Atp9b, Probable phospholipid-transporting ATPase IIB, Rattus norvegicus [D4ABB8]

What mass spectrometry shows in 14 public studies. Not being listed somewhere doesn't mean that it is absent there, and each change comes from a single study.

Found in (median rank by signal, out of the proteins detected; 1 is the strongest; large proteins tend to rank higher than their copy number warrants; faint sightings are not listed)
• bone marrow mesenchymal stromal cells; rank 150 of 7300 (1 study)
• lateral septum; rank 1600 of 3800 (1 study)
• INS-1 832/13 cells; rank 1800 of 3200 (1 study)
• NR8383 cells; rank 2700 of 6000 (1 study)
• heart; rank 3400 of 6500 (2 studies, 2800 to 4100)
• cardiomyocytes; rank 3200 of 5500 (1 study)
• cultured neuronal cells; rank 3500 of 6300 (1 study)
• neurointermediate lobe of pituitary; rank 3900 of 7400 (2 studies, 3800 to 4000)
• INS-1E cells; rank 5800 of 10000 (1 study)

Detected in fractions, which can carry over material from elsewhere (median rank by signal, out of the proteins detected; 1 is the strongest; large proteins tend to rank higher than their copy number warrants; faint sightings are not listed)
• liver, microsomes; rank 400 of 5400 (1 study)
• L6 myoblasts, membranes; rank 630 of 6200 (1 study)

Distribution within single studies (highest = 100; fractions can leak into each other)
• fractions of INS-1E cells: membranes 100, whole 35, nucleus 24, cytoplasm 13

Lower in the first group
• 3 days of differentiation vs undifferentiated myoblasts [membrane-enriched fraction of rat L6 myoblast cell line differentiated into myotubes]: 1.3× (n=3)
• 7-day myotubes vs undifferentiated myoblasts [membrane-enriched fraction of rat L6 myoblast cell line differentiated into myotubes]: 1.7× (n=3)

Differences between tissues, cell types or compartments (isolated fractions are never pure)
• synaptic vesicle fraction vs synaptosome fraction [Rattus norvegicus brain]: quantified only in Synaptic vesicles (n=3)
• membrane fraction vs total lysate [Rattus norvegicus INS-1E cells]: 2.3× higher (n=3)